# sepF (Cell division protein SepF), Staphylococcus aureus

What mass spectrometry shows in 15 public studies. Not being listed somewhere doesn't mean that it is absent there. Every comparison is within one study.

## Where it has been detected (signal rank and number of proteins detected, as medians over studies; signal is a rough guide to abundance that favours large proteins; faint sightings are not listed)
* cultured cells	no. 600 of 1500 (15 studies, middle half 310 to 740)

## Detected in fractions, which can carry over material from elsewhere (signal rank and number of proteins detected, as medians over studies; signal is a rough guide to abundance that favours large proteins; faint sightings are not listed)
* cultured cells, culture medium	no. 300 of 1400 (1 study)

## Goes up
* cefazolin (16 µg/mL) vs untreated — Staphylococcus aureus USA300 JE2 cultures in BHI broth — 7.4x (n=3)

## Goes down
* stationary phase vs exponential phase — Staphylococcus aureus NCTC8325 cultures in Mueller-Hinton broth — 3.1x (n=4)
* 6 µM L15 (5 h) vs DMSO — Staphylococcus aureus USA300 Lac (JE2) cells — 7.6x (n=4)
* 16 h vs 3 h of growth — cells of Staphylococcus aureus USA300 LAC grown in TSB — 2.2x (n=4)
* 16 h vs 3 h of growth — secreted proteins from Staphylococcus aureus USA300 LAC cultures grown in TSB — 2.6x (n=4)
* growth on bovine serum vs growth on BHI — Staphylococcus aureus JE2 (MRSA) cultures grown on agar — 5.1x (n=5)
* growth in milk vs growth on BHI — Staphylococcus aureus JE2 (MRSA) cultures grown on agar — 4x (n=5)